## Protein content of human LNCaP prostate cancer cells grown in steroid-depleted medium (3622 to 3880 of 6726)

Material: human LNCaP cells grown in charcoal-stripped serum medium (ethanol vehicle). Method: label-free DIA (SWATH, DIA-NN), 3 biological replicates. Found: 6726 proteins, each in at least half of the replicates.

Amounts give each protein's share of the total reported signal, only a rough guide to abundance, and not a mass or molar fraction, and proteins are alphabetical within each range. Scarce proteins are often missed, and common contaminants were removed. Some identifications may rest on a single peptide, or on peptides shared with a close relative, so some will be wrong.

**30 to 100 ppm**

| gene name | protein id | name |
| --- | --- | --- |
| AAMDC | Q9H7C9 | Mth938 domain-containing protein |
| AATF | Q9NY61 | Protein AATF |
| ABHD2 | P08910 | Monoacylglycerol lipase ABHD2 |
| ACOT8 | O14734 | Acyl-coenzyme A thioesterase 8 |
| AGAP3 | Q96P47 | Arf-GAP with GTPase, ANK repeat and PH domain-containing protein 3 |
| AGFG1 | P52594 | Arf-GAP domain and FG repeat-containing protein 1 |
| AKAP8 | O43823 | A-kinase anchor protein 8 |
| AMMECR1 | Q9Y4X0 | Nuclear protein AMMECR1 |
| AMZ2 | Q86W34 | Archaemetzincin-2 |
| ANAPC4 | Q9UJX5 | Anaphase-promoting complex subunit 4 |
| ANKRD13A | Q8IZ07 | Ankyrin repeat domain-containing protein 13A |
| ANKRD17 | O75179 | Ankyrin repeat domain-containing protein 17 |
| APIP | Q96GX9 | Methylthioribulose-1-phosphate dehydratase |
| ARL5B | Q96KC2 | ADP-ribosylation factor-like protein 5B |
| ARSA | P15289 | Arylsulfatase A |
| ARVCF | O00192 | Splicing regulator ARVCF |
| ATRAID | Q6UW56 | All-trans retinoic acid-induced differentiation factor |
| B3GAT3 | O94766 | Galactosylgalactosylxylosylprotein 3-beta-glucuronosyltransferase 3 |
| BCS1L | Q9Y276 | Mitochondrial chaperone BCS1 |
| BORCS6 | Q96GS4 | BLOC-1-related complex subunit 6 |
| BUD13 | Q9BRD0 | BUD13 homolog |
| C17orf75 | Q9HAS0 | Protein Njmu-R1 |
| CCDC127 | Q96BQ5 | Coiled-coil domain-containing protein 127 |
| CCDC50 | Q8IVM0 | Coiled-coil domain-containing protein 50 |
| CCND1 | P24385 | G1/S-specific cyclin-D1 |
| CDC27 | P30260 | Cell division cycle protein 27 homolog |
| CHD2 | O14647 | Chromodomain-helicase-DNA-binding protein 2 |
| CHD3 | Q12873 | Chromodomain-helicase-DNA-binding protein 3 |
| CHST2 | Q9Y4C5 | Carbohydrate sulfotransferase 2 |
| CLIP1 | P30622 | CAP-Gly domain-containing linker protein 1 |
| COBLL1 | Q53SF7 | Cordon-bleu protein-like 1 |
| COLEC12 | Q5KU26 | Collectin-12 |
| COMMD2 | Q86X83 | COMM domain-containing protein 2 |
| CSNK2A2 | P19784 | Casein kinase II subunit alpha' |
| CTSF | Q9UBX1 | Cathepsin F |
| CTTNBP2NL | Q9P2B4 | CTTNBP2 N-terminal-like protein |
| DCAF11 | Q8TEB1 | DDB1- and CUL4-associated factor 11 |
| DDX31 | Q9H8H2 | ATP-dependent DNA helicase DDX31 |
| DHRS7B | Q6IAN0 | Dehydrogenase/reductase SDR family member 7B |
| DIS3 | Q9Y2L1 | Exosome complex exonuclease RRP44 |
| DLG3 | Q92796 | Disks large homolog 3 |
| DMAP1 | Q9NPF5 | DNA methyltransferase 1-associated protein 1 |
| DMXL1 | Q9Y485 | DmX-like protein 1 |
| DNAJB4 | Q9UDY4 | DnaJ homolog subfamily B member 4 |
| DNAJC30 | Q96LL9 | DnaJ homolog subfamily C member 30, mitochondrial |
| DNLZ | Q5SXM8 | DNL-type zinc finger protein |
| EEF1AKMT4 | P0DPD7 | EEF1A lysine methyltransferase 4 |
| EFL1 | Q7Z2Z2 | Elongation factor-like GTPase 1 |
| EHF | Q9NZC4 | ETS homologous factor |
| ELOF1 | P60002 | Transcription elongation factor 1 homolog |
| EMC9 | Q9Y3B6 | ER membrane protein complex subunit 9 |
| EP300 | Q09472 | Histone acetyltransferase p300 |
| EXOG | Q9Y2C4 | Nuclease EXOG, mitochondrial |
| FASTKD5 | Q7L8L6 | FAST kinase domain-containing protein 5, mitochondrial |
| FERMT1 | Q9BQL6 | Fermitin family homolog 1 |
| FN3K | Q9H479 | Fructosamine-3-kinase |
| FRYL | O94915 | Protein furry homolog-like |
| FUCA2 | Q9BTY2 | Plasma alpha-L-fucosidase |
| FXYD3 | Q14802 | FXYD domain-containing ion transport regulator 3 |
| GATB | O75879 | Glutamyl-tRNA(Gln) amidotransferase subunit B, mitochondrial |
| GEMIN2 | O14893 | Gem-associated protein 2 |
| GEMIN6 | Q8WXD5 | Gem-associated protein 6 |
| GFER | P55789 | FAD-linked sulfhydryl oxidase ALR |
| GNAI1 | P63096 | Guanine nucleotide-binding protein G(i) subunit alpha-1 |
| GOLGA2 | Q08379 | Golgin subfamily A member 2 |
| GOLM1 | Q8NBJ4 | Golgi membrane protein 1 |
| GTF3C2 | Q8WUA4 | General transcription factor 3C polypeptide 2 |
| GUF1 | Q8N442 | Translation factor GUF1, mitochondrial |
| HDAC6 | Q9UBN7 | Protein deacetylase HDAC6 |
| HDDC2 | Q7Z4H3 | 5'-deoxynucleotidase HDDC2 |
| HECTD1 | Q9ULT8 | E3 ubiquitin-protein ligase HECTD1 |
| HIBCH | Q6NVY1 | 3-hydroxyisobutyryl-CoA hydrolase, mitochondrial |
| HIP1R | O75146 | Huntingtin-interacting protein 1-related protein |
| HMCES | Q96FZ2 | Abasic site processing protein HMCES |
| HMOX1 | P09601 | Heme oxygenase 1 |
| HPCAL1 | P37235 | Hippocalcin-like protein 1 |
| HPS5 | Q9UPZ3 | BLOC-2 complex member HPS5 |
| HSD17B11 | Q8NBQ5 | Estradiol 17-beta-dehydrogenase 11 |
| ILK | Q13418 | Scaffold protein ILK |
| IREB2 | P48200 | Iron-responsive element-binding protein 2 |
| ITGA6 | P23229 | Integrin alpha-6 |
| KGD4 | P82909 | Alpha-ketoglutarate dehydrogenase component 4 |
| KIF1C | O43896 | Kinesin-like protein KIF1C |
| KIF21A | Q7Z4S6 | Kinesin-like protein KIF21A |
| KIN | O60870 | DNA/RNA-binding protein KIN17 |
| KPNA1 | P52294 | Importin subunit alpha-5 |
| L1RE1 | Q9UN81 | LINE-1 retrotransposable element ORF1 protein |
| LCLAT1 | Q6UWP7 | Lysocardiolipin acyltransferase 1 |
| LGALS3BP | Q08380 | Galectin-3-binding protein |
| LIG1 | P18858 | DNA ligase 1 |
| LZTFL1 | Q9NQ48 | Leucine zipper transcription factor-like protein 1 |
| MAGEA6 | P43360 | Melanoma-associated antigen 6 |
| MAP2K6 | P52564 | Dual specificity mitogen-activated protein kinase kinase 6 |
| MAPK8 | P45983 | Mitogen-activated protein kinase 8 |
| MEAF6 | Q9HAF1 | Chromatin modification-related protein MEAF6 |
| MED17 | Q9NVC6 | Mediator of RNA polymerase II transcription subunit 17 |
| MED20 | Q9H944 | Mediator of RNA polymerase II transcription subunit 20 |
| METTL3 | Q86U44 | N(6)-adenosine-methyltransferase catalytic subunit METTL3 |
| Mgu | P10746 | Uroporphyrinogen-III synthase |
| MIA2 | Q96PC5 | Melanoma inhibitory activity protein 2 |
| MIOS | Q9NXC5 | GATOR2 complex protein MIOS |
| MORF4L1 | Q9UBU8 | Mortality factor 4-like protein 1 |
| MOV10 | Q9HCE1 | Helicase MOV-10 |
| MYH14 | Q7Z406 | Myosin-14 |
| NAT14 | Q8WUY8 | Probable N-acetyltransferase 14 |
| NCEH1 | Q6PIU2 | Neutral cholesterol ester hydrolase 1 |
| NDC80 | O14777 | Kinetochore protein NDC80 homolog |
| NDUFAF5 | Q5TEU4 | Arginine-hydroxylase NDUFAF5, mitochondrial |
| NLRX1 | Q86UT6 | NLR family member X1 |
| NMT2 | O60551 | Glycylpeptide N-tetradecanoyltransferase 2 |
| NOL10 | Q9BSC4 | Nucleolar protein 10 |
| NRBP1 | Q9UHY1 | Nuclear receptor-binding protein |
| NSL1 | Q96IY1 | Kinetochore-associated protein NSL1 homolog |
| NT5C | Q8TCD5 | 5'(3')-deoxyribonucleotidase, cytosolic type |
| OARD1 | Q9Y530 | ADP-ribose glycohydrolase OARD1 |
| OCLN | Q16625 | Occludin |
| OPLAH | O14841 | 5-oxoprolinase |
| OR1E3 | Q8WZA6 | Olfactory receptor 1E3 |
| OSBPL9 | Q96SU4 | Oxysterol-binding protein-related protein 9 |
| PALS1 | Q8N3R9 | Protein PALS1 |
| PARD6B | Q9BYG5 | Partitioning defective 6 homolog beta |
| PARVA | Q9NVD7 | Alpha-parvin |
| PDCL | Q13371 | Phosducin-like protein |
| PDLIM7 | Q9NR12 | PDZ and LIM domain protein 7 |
| PHF8 | Q9UPP1 | Histone lysine demethylase PHF8 |
| PHKA1 | P46020 | Phosphorylase b kinase regulatory subunit alpha, skeletal muscle isoform |
| PIGK | Q92643 | GPI-anchor transamidase |
| PIH1D1 | Q9NWS0 | PIH1 domain-containing protein 1 |
| PLPBP | O94903 | Pyridoxal phosphate homeostasis protein |
| PLPP6 | Q8IY26 | Polyisoprenoid diphosphate/phosphate phosphohydrolase PLPP6 |
| POFUT2 | Q9Y2G5 | GDP-fucose protein O-fucosyltransferase 2 |
| PRIM1 | P49642 | DNA primase small subunit |
| PRPF38B | Q5VTL8 | Pre-mRNA-splicing factor 38B |
| PRUNE1 | Q86TP1 | Exopolyphosphatase PRUNE1 |
| PTCD1 | O75127 | Pentatricopeptide repeat-containing protein 1, mitochondrial |
| PTK7 | Q13308 | Inactive tyrosine-protein kinase 7 |
| QTRT2 | Q9H974 | Queuine tRNA-ribosyltransferase accessory subunit 2 |
| RAB11FIP1 | Q6WKZ4 | Rab11 family-interacting protein 1 |
| RAI14 | Q9P0K7 | Ankycorbin |
| RALGAPB | Q86X10 | Ral GTPase-activating protein subunit beta |
| RBM5 | P52756 | RNA-binding protein 5 |
| RHOG | P84095 | Rho-related GTP-binding protein RhoG |
| RNF113A | O15541 | E3 ubiquitin-protein ligase RNF113A |
| RNF220 | Q5VTB9 | E3 ubiquitin-protein ligase RNF220 |
| RPS6KA5 | O75582 | Ribosomal protein S6 kinase alpha-5 |
| RSL24D1 | Q9UHA3 | Probable ribosome biogenesis protein RLP24 |
| RWDD4 | Q6NW29 | RWD domain-containing protein 4 |
| SAP30BP | Q9UHR5 | SAP30-binding protein |
| SCAF4 | O95104 | SR-related and CTD-associated factor 4 |
| SCRN3 | Q0VDG4 | Secernin-3 |
| SEMA4D | Q92854 | Semaphorin-4D |
| SETMAR | Q53H47 | Histone-lysine N-methyltransferase SETMAR |
| SGTB | Q96EQ0 | Small glutamine-rich tetratricopeptide repeat-containing protein beta |
| SHC1 | P29353 | SHC-transforming protein 1 |
| SHROOM3 | Q8TF72 | Protein Shroom3 |
| SIRT5 | Q9NXA8 | NAD-dependent protein deacylase sirtuin-5, mitochondrial |
| SLC25A12 | O75746 | Electrogenic aspartate/glutamate antiporter SLC25A12, mitochondrial |
| SLC25A25 | Q6KCM7 | Mitochondrial adenyl nucleotide antiporter SLC25A25 |
| SLC33A1 | O00400 | Acetyl-coenzyme A transporter 1 |
| SLC35A2 | P78381 | UDP-galactose translocator |
| SLC37A4 | O43826 | Glucose-6-phosphate exchanger SLC37A4 |
| SMAD4 | Q13485 | Mothers against decapentaplegic homolog 4 |
| SMARCAL1 | Q9NZC9 | SWI/SNF-related matrix-associated actin-dependent regulator of chromatin subfamily A-like protein 1 |
| SMPD1 | P17405 | Sphingomyelin phosphodiesterase |
| SMPD4 | Q9NXE4 | Sphingomyelin phosphodiesterase 4 |
| SNAP23 | O00161 | Synaptosomal-associated protein 23 |
| SNX17 | Q15036 | Sorting nexin-17 |
| SPDL1 | Q96EA4 | Protein Spindly |
| SPG7 | Q9UQ90 | Mitochondrial inner membrane m-AAA protease component paraplegin |
| SPOUT1 | Q5T280 | 28S rRNA (uridine-N(3))-methyltransferase |
| SPTLC2 | O15270 | Serine palmitoyltransferase 2 |
| STAMBP | O95630 | STAM-binding protein |
| STBD1 | O95210 | Starch-binding domain-containing protein 1 |
| STX3 | Q13277 | Syntaxin-3 |
| SURF2 | Q15527 | Surfeit locus protein 2 |
| TBPL1 | P62380 | TATA box-binding protein-like 1 |
| TBX3 | O15119 | T-box transcription factor TBX3 |
| TIMM17A | Q99595 | Mitochondrial import inner membrane translocase subunit Tim17-A |
| TMEM106B | Q9NUM4 | Transmembrane protein 106B |
| TMEM161A | Q9NX61 | Transmembrane protein 161A |
| TMSB10 | P63313 | Thymosin beta-10 |
| TPRKB | Q9Y3C4 | EKC/KEOPS complex subunit TPRKB |
| TRABD | Q9H4I3 | TraB domain-containing protein |
| TRAPPC2/TRAPPC2B | P0DI81 | Trafficking protein particle complex subunit 2 |
| TRIP10 | Q15642 | Cdc42-interacting protein 4 |
| TSTD1 | Q8NFU3 | Thiosulfate:glutathione sulfurtransferase |
| TTC27 | Q6P3X3 | Tetratricopeptide repeat protein 27 |
| TXNDC15 | Q96J42 | Thioredoxin domain-containing protein 15 |
| UBAC1 | Q9BSL1 | Ubiquitin-associated domain-containing protein 1 |
| UBE2G2 | P60604 | Ubiquitin-conjugating enzyme E2 G2 |
| UBE4B | O95155 | Ubiquitin conjugation factor E4 B |
| UBIAD1 | Q9Y5Z9 | UbiA prenyltransferase domain-containing protein 1 |
| UBXN6 | Q9BZV1 | UBX domain-containing protein 6 |
| UHRF1 | Q96T88 | E3 ubiquitin-protein ligase UHRF1 |
| UHRF2 | Q96PU4 | E3 ubiquitin-protein ligase UHRF2 |
| UQCC6 | Q69YU5 | Ubiquinol-cytochrome c reductase complex assembly factor 6 |
| URI1 | O94763 | Unconventional prefoldin RPB5 interactor 1 |
| USF2 | Q15853 | Upstream stimulatory factor 2 |
| USP47 | Q96K76 | Ubiquitin carboxyl-terminal hydrolase 47 |
| VPS18 | Q9P253 | Vacuolar protein sorting-associated protein 18 homolog |
| VPS35L | Q7Z3J2 | VPS35 endosomal protein-sorting factor-like |
| WDR26 | Q9H7D7 | WD repeat-containing protein 26 |
| WDR37 | Q9Y2I8 | WD repeat-containing protein 37 |
| WFS1 | O76024 | Wolframin |
| YRDC | Q86U90 | Threonylcarbamoyl-AMP synthase |
| ZFYVE21 | Q9BQ24 | Zinc finger FYVE domain-containing protein 21 |
| ZMIZ1 | Q9ULJ6 | Zinc finger MIZ domain-containing protein 1 |
| ZNF24 | P17028 | Zinc finger protein 24 |

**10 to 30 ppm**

| symbol | accession | description |
| --- | --- | --- |
| ABCA2 | Q9BZC7 | ATP-binding cassette sub-family A member 2 |
| ABHD4 | Q8TB40 | (Lyso)-N-acylphosphatidylethanolamine lipase |
| AFG2B | Q9BVQ7 | ATPase family gene 2 protein homolog B |
| ALKBH2 | Q6NS38 | DNA oxidative demethylase ALKBH2 |
| ASL | P04424 | Argininosuccinate lyase |
| ATP6V1F | Q16864 | V-type proton ATPase subunit F |
| BET1L | Q9NYM9 | BET1-like protein |
| CDC34 | P49427 | Ubiquitin-conjugating enzyme E2 R1 |
| CDC42BPB | Q9Y5S2 | Serine/threonine-protein kinase MRCK beta |
| CWF19L1 | Q69YN2 | CWF19-like protein 1 |
| CYP2D7/CYP2D6 | A0A087X1C5 | Cytochrome P450 2D7 |
| DCAKD | Q8WVC6 | Dephospho-CoA kinase domain-containing protein |
| DDAH2 | O95865 | Putative hydrolase DDAH2 |
| DNAJC17 | Q9NVM6 | DnaJ homolog subfamily C member 17 |
| GALT | P07902 | Galactose-1-phosphate uridylyltransferase |
| HMGA1 | P17096 | High mobility group protein HMG-I/HMG-Y |
| HP1BP3 | Q5SSJ5 | Heterochromatin protein 1-binding protein 3 |
| LIMD1 | Q9UGP4 | LIM domain-containing protein 1 |
| MED16 | Q9Y2X0 | Mediator of RNA polymerase II transcription subunit 16 |
| MOCS3 | O95396 | Adenylyltransferase and sulfurtransferase MOCS3 |
| NAA30 | Q147X3 | N-alpha-acetyltransferase 30 |
| NANP | Q8TBE9 | N-acylneuraminate-9-phosphatase |
| NEDD1 | Q8NHV4 | Protein NEDD1 |
| NEU1 | Q99519 | Sialidase-1 |
| NOPCHAP1 | Q8N5I9 | NOP protein chaperone 1 |
| ORMDL3 | Q8N138 | ORM1-like protein 3 |
| PEX11G | Q96HA9 | Peroxisomal membrane protein 11C |
| PFDN6 | O15212 | Prefoldin subunit 6 |
| PNPLA2 | Q96AD5 | Patatin-like phospholipase domain-containing protein 2 |
| PPOX | P50336 | Protoporphyrinogen oxidase |
| PPP4R1 | Q8TF05 | Serine/threonine-protein phosphatase 4 regulatory subunit 1 |
| PRORP | O15091 | Mitochondrial ribonuclease P catalytic subunit |
| QSOX2 | Q6ZRP7 | Sulfhydryl oxidase 2 |
| RBFOX2 | O43251 | RNA binding protein fox-1 homolog 2 |
| REXO4 | Q9GZR2 | RNA exonuclease 4 |
| SH2D4A | Q9H788 | SH2 domain-containing protein 4A |
| SIGIRR | Q6IA17 | Single Ig IL-1-related receptor |
| SLC25A24 | Q6NUK1 | Mitochondrial adenyl nucleotide antiporter SLC25A24 |
| SLC30A9 | Q6PML9 | Proton-coupled zinc antiporter SLC30A9, mitochondrial |
| SLC45A3 | Q96JT2 | Solute carrier family 45 member 3 |
| SMARCC1 | Q92922 | SWI/SNF complex subunit SMARCC1 |
| SOAT1 | P35610 | Sterol O-acyltransferase 1 |
| TBK1 | Q9UHD2 | Serine/threonine-protein kinase TBK1 |
| TMEM168 | Q9H0V1 | Transmembrane protein 168 |
| TMEM41B | Q5BJD5 | Transmembrane protein 41B |
| TOE1 | Q96GM8 | Target of EGR1 protein 1 |
| TRAPPC2L | Q9UL33 | Trafficking protein particle complex subunit 2-like protein |
| VPS16 | Q9H269 | Vacuolar protein sorting-associated protein 16 homolog |
| VPS33A | Q96AX1 | Vacuolar protein sorting-associated protein 33A |
| WTAP | Q15007 | Pre-mRNA-splicing regulator WTAP |
| XPO6 | Q96QU8 | Exportin-6 |